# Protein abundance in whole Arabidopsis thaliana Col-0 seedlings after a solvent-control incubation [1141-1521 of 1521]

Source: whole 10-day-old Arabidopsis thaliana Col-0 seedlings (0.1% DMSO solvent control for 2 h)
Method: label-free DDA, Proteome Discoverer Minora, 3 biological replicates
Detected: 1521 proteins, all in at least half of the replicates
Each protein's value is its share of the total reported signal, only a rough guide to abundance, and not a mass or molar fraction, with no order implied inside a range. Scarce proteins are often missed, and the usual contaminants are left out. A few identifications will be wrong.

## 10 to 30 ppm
ACLB-1 (ATP-citrate synthase beta chain protein 1); ACO1 (Aconitate hydratase 1); AHASS2 (Acetolactate synthase small subunit 2, chloroplastic); AIG2LB (AIG2-like protein B); ALDH10A8 (Aminoaldehyde dehydrogenase ALDH10A8, chloroplastic); ANN4 (Annexin D4); APP2 (Aminopeptidase P2); ASE2 (Amidophosphoribosyltransferase 2, chloroplastic); At1g09640 (Probable elongation factor 1-gamma 1); At1g29660 (GDSL esterase/lipase At1g29660); At1g30630 (Coatomer subunit epsilon-1).
At1g54290 (Protein translation factor SUI1 homolog 2); At1g65270 (ER membrane protein complex subunit 10); At1g72640 (At1g72640); At1g75280 (Isoflavone reductase homolog P3); At1g78820 (EP1-like glycoprotein 1); At2g10940 (At2g10940/F15K19.1); At2g34560 ((thale cress) hypothetical protein); At2g44050 (6,7-dimethyl-8-ribityllumazine synthase, chloroplastic); At2g45180 (At2g45180); At3g01520 (Universal stress protein A-like protein); At3g03100 (Probable NADH dehydrogenase [ubiquinone] 1 alpha subcomplex subunit 12).
At3g04600 (Tryptophan--tRNA ligase, cytoplasmic); At3g04650 (AT3g04650/F7O18_13); AT3G07480; At3g13860 (Chaperonin CPN60-like 2, mitochondrial); At3g43540 (Initiation factor 4F subunit (DUF1350)); At3g44400 (ADP-ribosyl cyclase/cyclic ADP-ribose hydrolase); At3g58140 (Phenylalanine--tRNA ligase, chloroplastic/mitochondrial); At4g16260 (Probable glucan endo-1,3-beta-glucosidase At4g16260); At4g17560 (Large ribosomal subunit protein bL19cz); At4g22380 (H/ACA ribonucleoprotein complex subunit 2); At4g29670 (Thioredoxin-like 2-2, chloroplastic).
At4g31530 (NAD(P)-binding domain-containing protein); At4g34450 (Coatomer subunit gamma); At4g39150 (AT4g39150/T22F8_50); AT4G39960; At5g11770 (NADH dehydrogenase [ubiquinone] iron-sulfur protein 7, mitochondrial); At5g14590 (Isocitrate dehydrogenase [NADP], chloroplastic/mitochondrial); At5g26280 (AT5g26280/T19G15_130); At5g27390 (PsbP C-terminal domain-containing protein); At5g27560 (DUF1995 domain protein, putative (DUF1995)); AT5G40490; AT5G41970.
At5g52970 (Thylakoid lumenal 15.0 kDa protein 2, chloroplastic); At5g59870 (Probable histone H2A.7); AT5G60160; BAG7 (BAG family molecular chaperone regulator 7); BCAT4 (Methionine aminotransferase BCAT4); BFRUCT3 (Acid beta-fructofuranosidase 3, vacuolar); CCD4 (Probable carotenoid cleavage dioxygenase 4, chloroplastic); CLPC2 (Chaperone protein ClpC2, chloroplastic); CPFTSY (Cell division protein FtsY homolog, chloroplastic); CYP19-2 (Peptidyl-prolyl cis-trans isomerase CYP19-2); CYP74A (Allene oxide synthase, chloroplastic).
DBP (Remorin); DDI1 (Protein DNA-DAMAGE INDUCIBLE 1); DEGP8 (Protease Do-like 8, chloroplastic); DVR (Divinyl chlorophyllide a 8-vinyl-reductase, chloroplastic); DXS (1-deoxy-D-xylulose-5-phosphate synthase, chloroplastic); EIF6-2 (Eukaryotic translation initiation factor 6-2); EMB1241; ENO1 (Enolase 1, chloroplastic); ERF1-3 (Eukaryotic peptide chain release factor subunit 1-3); F3H (Naringenin,2-oxoglutarate 3-dioxygenase); FKBP17-2 (Peptidyl-prolyl cis-trans isomerase FKBP17-2, chloroplastic).
FKBP19 (Peptidyl-prolyl cis-trans isomerase FKBP19, chloroplastic); FLA1 (Fasciclin-like arabinogalactan protein 1); FLS1 (Flavonol synthase/flavanone 3-hydroxylase); FLU (Protein FLUORESCENT IN BLUE LIGHT, chloroplastic); G6PD2 (Glucose-6-phosphate 1-dehydrogenase 2, chloroplastic); GAMMACA3 (Gamma carbonic anhydrase 3, mitochondrial); GASA4 (Gibberellin-regulated protein 4); GLN1-1 (Glutamine synthetase cytosolic isozyme 1-1); GRF8 (14-3-3-like protein G-BOX factor 14 kappa); GSTZ1 (Glutathione S-transferase Z1); HSBP (Heat shock factor-binding protein).
IDH2 (Isocitrate dehydrogenase [NAD] regulatory subunit 2, mitochondrial); ISPD (2-C-methyl-D-erythritol 4-phosphate cytidylyltransferase, chloroplastic); ISPE (4-diphosphocytidyl-2-C-methyl-D-erythritol kinase, chloroplastic); KAS2 (3-oxoacyl-[acyl-carrier-protein] synthase II, chloroplastic); LA1 (La protein 1); LECRKS7 (Probable L-type lectin-domain containing receptor kinase S.7); LHCA1 (Chlorophyll a-b binding protein 6, chloroplastic); LTA3 (Dihydrolipoyllysine-residue acetyltransferase component 1 of pyruvate dehydrogenase complex, mitochondrial); LTP5 (Non-specific lipid-transfer protein 5); MAP2B (Methionine aminopeptidase 2B); MIC60 (MICOS complex subunit MIC60, mitochondrial).
MSBP2 (Membrane steroid-binding protein 2); MUR1 (GDP-mannose 4,6 dehydratase 2); ndhN (NAD(P)H-quinone oxidoreductase subunit N, chloroplastic); NQR (NADPH:quinone oxidoreductase); OSM34 (Osmotin-like protein OSM34); OST48 (Dolichyl-diphosphooligosaccharide--protein glycosyltransferase 48 kDa subunit); PAT1 (Anthranilate phosphoribosyltransferase, chloroplastic); PDIL2-3 (Protein disulfide-isomerase 2-3); PDX2 (Probable pyridoxal 5'-phosphate synthase subunit PDX2); PER22 (Peroxidase 22); PER69 (Peroxidase 69).
PME18 (Pectinesterase/pectinesterase inhibitor 18); PNSB2 (Photosynthetic NDH subunit of subcomplex B 2, chloroplastic); PP2A3 (Serine/threonine-protein phosphatase PP2A-3 catalytic subunit); PPOX2 (Protoporphyrinogen oxidase 2, chloroplastic/mitochondrial); PSA3 (Photosystem I assembly factor PSA3, chloroplastic); PUR2 (Phosphoribosylamine--glycine ligase, chloroplastic); RACK1C (Small ribosomal subunit protein RACK1x); RBP45A (Polyadenylate-binding protein RBP45A); RPL6A (Large ribosomal subunit protein eL6z); RPN12A (26S proteasome non-ATPase regulatory subunit 8 homolog A); RPP0C (Large ribosomal subunit protein uL10x).
rps18 (Small ribosomal subunit protein bS18c); rps2 (Small ribosomal subunit protein uS2c); RPS25B (Small ribosomal subunit protein eS25y); RPS2A (Small ribosomal subunit protein uS5z); RSZ21 (Serine/arginine-rich splicing factor RSZ21); SCPL49 (Serine carboxypeptidase-like 49); SECA1 (Protein translocase subunit SECA1, chloroplastic); SKU5 (Monocopper oxidase-like protein SKU5); SYNC1 (Asparagine--tRNA ligase, cytoplasmic 1); TIL (Temperature-induced lipocalin-1); TIM9 (Mitochondrial import inner membrane translocase subunit TIM9).
TOL9 (TOM1-like protein 9); TOM40-1 (Mitochondrial import receptor subunit TOM40-1); TSBtype2; U2A' (U2 small nuclear ribonucleoprotein A'); UGP1 (UTP--glucose-1-phosphate uridylyltransferase 1); VHA-G2 (V-type proton ATPase subunit G2); VTE3 (2-methyl-6-phytyl-1,4-hydroquinone methyltransferase, chloroplastic); WHY3 (Single-stranded DNA-binding protein WHY3, chloroplastic).

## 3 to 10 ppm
ACBP4 (Acyl-CoA-binding domain-containing protein 4); accD (Acetyl-coenzyme A carboxylase carboxyl transferase subunit beta, chloroplastic); AGD9 (Probable ADP-ribosylation factor GTPase-activating protein AGD9); AHASS1 (Acetolactate synthase small subunit 1, chloroplastic); ALDH12A1 (Delta-1-pyrroline-5-carboxylate dehydrogenase 12A1, mitochondrial); ALDH6B2 (Methylmalonate-semialdehyde dehydrogenase [acylating], mitochondrial); ALY1 (THO complex subunit 4A); APG3 (Peptide chain release factor APG3, chloroplastic); APP1 (Aminopeptidase P1); APXT (L-ascorbate peroxidase T, chloroplastic); ARP4 (Actin-related protein 4); At1g10590 (At1g10590/F20B24_1); At1g16820 (Vacuolar ATP synthase catalytic subunit-related / V-ATPase-related / vacuolar proton pump-like protein); At1g21680 (DPP6 N-terminal domain-like protein); At1g29700 ((thale cress) hypothetical protein); At1g29850 (Uncharacterized protein); AT1G36390; At1g60000 (AT1G60000 protein); AT1G74910.
At1g77710 (Ubiquitin-fold modifier 1); At1g78150 ((thale cress) hypothetical protein); At2g05830 (Methylthioribose-1-phosphate isomerase); AT2G18740; At2g20760 (Clathrin light chain 1); At2g27730 (Uncharacterized protein At2g27730, mitochondrial); At2g32240 (At2g32240/F22D22.1); At2g32520 (Alpha/beta-Hydrolases superfamily protein); At2g35010 (Thioredoxin O1, mitochondrial); At2g35810 (Ureidoglycolate hydrolase); At2g36145 (Expressed protein); At2g37690 (phosphoribosylaminoimidazole carboxylase); At2g40290 (Eukaryotic translation initiation factor 2 subunit alpha homolog); At2g42710 (Uncharacterized protein At2g42710); At2g45990 (Ribosomal RNA small subunit methyltransferase G); At3g04780 (PITH domain-containing protein At3g04780); At3g06610 (DNA-binding enhancer protein-like protein); At3g12050 (Uncharacterized protein At3g12050); At3g13060 (YTH domain-containing family protein).
At3g16530 (Lectin-like protein At3g16530); At3g27570 (AT3g27570/MMJ24_12); At3g29185 (Uncharacterized protein At3g29185); At3g56130 (Lipoyl-binding domain-containing protein); At3g61260 (Uncharacterized protein At3g61260); At4g08520 (Coatomer subunit zeta-3); At4g13200 (Uncharacterized protein At4g13200, chloroplastic); At4g22485 (Bifunctional inhibitor/lipid-transfer protein/seed storage 2S albumin superfamily protein); At4g24930 (Thylakoid lumenal 17.9 kDa protein, chloroplastic); At4g25900 (glucose-6-phosphate 1-epimerase); At4g29120 (Probable 3-hydroxyisobutyrate dehydrogenase-like 1, mitochondrial); At4g29480 ((thale cress) hypothetical protein); At4g30010 (AT4g30010/F6G3_40); At4g33760 (Aspartate--tRNA ligase, chloroplastic/mitochondrial); At4g36195 (Prolyl carboxypeptidase like protein); AT4G39040; At5g02160 ((thale cress) hypothetical protein); At5g04830 ((thale cress) hypothetical protein); At5g08180 (H/ACA ribonucleoprotein complex subunit 2-like protein).
AT5G08540; At5g13030 (Selenoprotein O); At5g14260 (Uncharacterized protein At5g14260); At5g15910 (NAD(P)-binding Rossmann-fold superfamily protein); At5g17530 (phosphoglucomutase (alpha-D-glucose-1,6-bisphosphate-dependent)); At5g36230 (ARM repeat superfamily protein); AT5G37360; At5g42100 (Glucan endo-1,3-beta-glucosidase 10); At5g48220 (indole-3-glycerol-phosphate synthase); At5g64400 ((thale cress) hypothetical protein); At5g66420 (AT5g66420/K1F13_7); BAM3 (Beta-amylase 3, chloroplastic); BCA5 (Beta carbonic anhydrase 5, chloroplastic); CAP1 (Cyclase-associated protein 1); CHL (Chloroplastic lipocalin); CHS (Chalcone synthase); CLMP1 (Protein CLMP1); CLPB4 (Chaperone protein ClpB4, mitochondrial); CML12 (Calmodulin-like protein 12).
CPK3 (Calcium-dependent protein kinase 3); CRR42 (Protein CHLORORESPIRATORY REDUCTION 42, chloroplastic); CSN4 (COP9 signalosome complex subunit 4); CSP1 (Cold shock protein 1); CSP4 (Cold shock domain-containing protein 4); CSY2 (Citrate synthase 2, peroxisomal); CYOP (Probable cytosolic oligopeptidase A); CYP28 (Peptidyl-prolyl cis-trans isomerase CYP28, chloroplastic); CYT1 (Mannose-1-phosphate guanylyltransferase 1); DJ1B (Protein DJ-1 homolog B); DPE1 (4-alpha-glucanotransferase DPE1, chloroplastic/amyloplastic); EBM (Mannosylglycoprotein endo-beta-mannosidase); EDD1 (Glycine--tRNA ligase, chloroplastic/mitochondrial 2); EFTS (Elongation factor Ts, mitochondrial); EIF(ISO)4E (Eukaryotic translation initiation factor isoform 4E); EIF4B2 (Eukaryotic translation initiation factor 4B2); EMB3004 (Bifunctional 3-dehydroquinate dehydratase/shikimate dehydrogenase, chloroplastic); FAH (Fumarylacetoacetase); FAP1 (Fatty-acid-binding protein 1).
FC2 (Ferrochelatase-2, chloroplastic); FDC1 (Ferredoxin C 1, chloroplastic); FKBP18 (Peptidyl-prolyl cis-trans isomerase FKBP18, chloroplastic); FLA13 (Fasciclin-like arabinogalactan protein 13); FSD2 (Superoxide dismutase [Fe] 2, chloroplastic); G6PD5 (Glucose-6-phosphate 1-dehydrogenase 5, cytoplasmic); G6PD6 (Glucose-6-phosphate 1-dehydrogenase 6, cytoplasmic); GATA (Glutamyl-tRNA(Gln) amidotransferase subunit A, chloroplastic/mitochondrial); GDPDL3 (Glycerophosphodiester phosphodiesterase GDPDL3); GLT1 (Glutamate synthase 1 [NADH], chloroplastic); GLY3 (Persulfide dioxygenase ETHE1 homolog, mitochondrial); GPP2 ((DL)-glycerol-3-phosphatase 2); GRXC4 (Glutaredoxin-C4); GSH2 (Glutathione synthetase, chloroplastic); HISN5B (Imidazoleglycerol-phosphate dehydratase 2, chloroplastic); HOP1 (Hsp70-Hsp90 organizing protein 1); HOP2 (Hsp70-Hsp90 organizing protein 2); IPS1 (Inositol-3-phosphate synthase isozyme 1); IVD (Isovaleryl-CoA dehydrogenase, mitochondrial).
JAL33 (Jacalin-related lectin 33); KDSA1 (2-dehydro-3-deoxyphosphooctonate aldolase 1); KTI5 (Kunitz trypsin inhibitor 5); LEC (Lectin-like protein LEC); LHCA2 (Photosystem I chlorophyll a/b-binding protein 2, chloroplastic); LHCA4 (Chlorophyll a-b binding protein 4, chloroplastic); LTP6 (Non-specific lipid-transfer protein 6); LTPG1 (Non-specific lipid transfer protein GPI-anchored 1); MDH2 (Malate dehydrogenase 2, cytoplasmic); MES2 (Methylesterase 2); MFP2 (Peroxisomal fatty acid beta-oxidation multifunctional protein MFP2); MLP34 (MLP-like protein 34); MORF8 (Multiple organellar RNA editing factor 8, chloroplastic/mitochondrial); MPK4 (Mitogen-activated protein kinase 4); MRSA2 (Peptide methionine sulfoxide reductase A2); MTN1 (5'-methylthioadenosine nucleosidase); NADP-ME3 (NADP-dependent malic enzyme 3); NAP1;3 (Nucleosome assembly protein 1;3); ndhK (NAD(P)H-quinone oxidoreductase subunit K, chloroplastic).
NIFU1 (NifU-like protein 1, chloroplastic); NOP56; OEP80 (Outer envelope protein 80, chloroplastic); OTU2 (OVARIAN TUMOR DOMAIN-containing deubiquitinating enzyme 2); PAI1 (N-(5'-phosphoribosyl)anthranilate isomerase 1, chloroplastic); PCK1 (Phosphoenolpyruvate carboxykinase (ATP) 1); PDS (15-cis-phytoene desaturase, chloroplastic/chromoplastic); PFP-BETA2 (Pyrophosphate--fructose 6-phosphate 1-phosphotransferase subunit beta 2); PGDH2 (D-3-phosphoglycerate dehydrogenase 2, chloroplastic); PGL3 (6-phosphogluconolactonase 3, chloroplastic); PHB1 (Prohibitin-1, mitochondrial); PHOS32 (Universal stress protein PHOS32); PNSB3 (Photosynthetic NDH subunit of subcomplex B 3, chloroplastic); PPC2 (Phosphoenolpyruvate carboxylase 2); PPC3 (Phosphoenolpyruvate carboxylase 3); PPDK (Pyruvate, phosphate dikinase 1, chloroplastic); PROC1 (Pyrroline-5-carboxylate reductase); PRP19B (Pre-mRNA-processing factor 19 homolog 2); psaB (Photosystem I P700 chlorophyll a apoprotein A2).
PTAC18; PTAC5 (Protein disulfide isomerase pTAC5, chloroplastic); PURA1 (Transcription factor Pur-alpha 1); RABD2C (Ras-related protein RABD2c); RH53 (DEAD-box ATP-dependent RNA helicase 53, mitochondrial); RPL13AA (Large ribosomal subunit protein uL13z); RPL18A1 (Large ribosomal subunit protein eL20z); RPL8C (Large ribosomal subunit protein uL2x); RPN13 (26S proteasome regulatory subunit RPN13); RPN7 (26S proteasome non-ATPase regulatory subunit 6 homolog); RPN8A (26S proteasome non-ATPase regulatory subunit 7 homolog A); RPP2D (Large ribosomal subunit protein P2w); RPP3A (Large ribosomal subunit protein P3z); RPS27AC (Ubiquitin-ribosomal protein eS31x fusion protein); RS31 (Serine/arginine-rich splicing factor RS31); RZ1C (Glycine-rich RNA-binding protein RZ1C); SAR1B (Small COPII coat GTPase SAR1B); SCPL8 (Serine carboxypeptidase-like 8); SDH6 (Succinate dehydrogenase subunit 6, mitochondrial).
SEC13A (Protein transport protein SEC13 homolog A); SHM2 (Serine hydroxymethyltransferase 2, mitochondrial); SOT16 (Cytosolic sulfotransferase 16); SOUL-1; SP1L3 (Protein SPIRAL1-like 3); SYNO (Asparagine--tRNA ligase, chloroplastic/mitochondrial); THRRS (Threonine--tRNA ligase, mitochondrial 1); TIF3B1 (Eukaryotic translation initiation factor 3 subunit B); TRM112A (Multifunctional methyltransferase subunit TRM112 homolog A); UBA2C (UBP1-associated protein 2C); UBC35 (Ubiquitin-conjugating enzyme E2 35); UBP1A (Oligouridylate-binding protein 1A); UGT78D1 (Flavonol-3-O-rhamnosyltransferase); VPS32.1 (Vacuolar protein sorting-associated protein 32 homolog 1); WHY1 (Single-stranded DNA-binding protein WHY1, chloroplastic).

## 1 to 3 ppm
ABCI8 (Iron-sulfur cluster assembly SufBD family protein ABCI8, chloroplastic); APK1 (Adenylyl-sulfate kinase 1, chloroplastic); APT3 (Adenine phosphoribosyltransferase 3); ASNAP2 (Alpha-soluble NSF attachment protein 2); At1g02150 (Pentatricopeptide repeat-containing protein At1g02150); At1g27385 (Uncharacterized protein At1g27385); At1g44835 (YbaK/aminoacyl-tRNA synthetase-associated domain-containing protein); At1g64500 (F1N19.7); At2g45640 (Histone deacetylase complex subunit SAP18); At2g47690 (NADH dehydrogenase [ubiquinone] iron-sulfur protein 5-A); At3g09350 (Fes1A); At3g59780 (Rhodanese/Cell cycle control phosphatase superfamily protein); At4g17830 (Acetylornithine deacetylase); At4g22505 (Bifunctional inhibitor/lipid-transfer protein/seed storage 2S albumin superfamily protein); At5g66550 (Maf-like protein); At5g66720 (Probable protein phosphatase 2C 80); BCHC2 (BEACH domain-containing protein C2); BXL7 (Probable beta-D-xylosidase 7); CAT1 (Catalase-1); CCD1 (Carotenoid 9,10(9',10')-cleavage dioxygenase 1); CLPF (Clp protease adapter protein ClpF, chloroplastic); CPN60B3 (Chaperonin 60 subunit beta 3, chloroplastic); CSP3 (Cold shock domain-containing protein 3); CTPA2 (Carboxyl-terminal-processing peptidase 2, chloroplastic); DSK2B (Ubiquitin domain-containing protein DSK2b); FTSH9 (ATP-dependent zinc metalloprotease FTSH 9, chloroplastic).
GRXS17 (Monothiol glutaredoxin-S17); HMGS (Hydroxymethylglutaryl-CoA synthase); HP30-1 (Chloroplastic import inner membrane translocase subunit HP30-1); HSP70-4 (Heat shock 70 kDa protein 4); IDH6 (Isocitrate dehydrogenase [NAD] catalytic subunit 6, mitochondrial); IGPS (Indole-3-glycerol phosphate synthase, chloroplastic); IJ (Protein Iojap, chloroplastic); LQY1 (Protein disulfide-isomerase LQY1, chloroplastic); LYSA1 (Diaminopimelate decarboxylase 1, chloroplastic); MIND1 (Septum site-determining protein minD homolog, chloroplastic); NSI (GCN5-related N-acetyltransferase 2, chloroplastic); PDS5E (Sister chromatid cohesion protein PDS5 homolog E); PFD3 (Prefoldin subunit 3); PSAT2 (Phosphoserine aminotransferase 2, chloroplastic); PTAC12 (Protein PLASTID TRANSCRIPTIONALLY ACTIVE 12, chloroplastic); PUX4 (Plant UBX domain-containing protein 4); RBG4 (Glycine-rich RNA-binding protein 4, mitochondrial); RH14 (DEAD-box ATP-dependent RNA helicase 14); RH50 (DEAD-box ATP-dependent RNA helicase 50); RH7 (DEAD-box ATP-dependent RNA helicase 7); RHM3 (Trifunctional UDP-glucose 4,6-dehydratase/UDP-4-keto-6-deoxy-D-glucose 3,5-epimerase/UDP-4-keto-L-rhamnose-reductase RHM3); RIBA1 (Bifunctional riboflavin biosynthesis protein RIBA 1, chloroplastic); RPL27B (Large ribosomal subunit protein eL27y); SBT4.1 (Subtilisin-like protease SBT4.1); SDRA (Short-chain dehydrogenase/reductase SDRA); SKD1 (Protein SUPPRESSOR OF K(+) TRANSPORT GROWTH DEFECT 1).
SR34A (Serine/arginine-rich splicing factor SR34A); UGT78D2 (Flavonol 3-O-glucosyltransferase).

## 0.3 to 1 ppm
At1g52730 (Serine-threonine kinase receptor-associated protein); At1g63660 (GMP synthase [glutamine-hydrolyzing]); At5g53620 (DUF7725 domain-containing protein); At5g66090 (Cell wall integrity/stress response component); GYRBC (DNA gyrase subunit B, chloroplastic); IMPA4 (Importin subunit alpha-4); PFD2 (Prefoldin subunit 2); PGDH3 (D-3-phosphoglycerate dehydrogenase 3, chloroplastic); QPT (Nicotinate-nucleotide pyrophosphorylase [carboxylating], chloroplastic).
SDH2-1 (Succinate dehydrogenase [ubiquinone] iron-sulfur subunit 1, mitochondrial); UXS5 (UDP-glucuronic acid decarboxylase 5); XTH7 (Probable xyloglucan endotransglucosylase/hydrolase protein 7).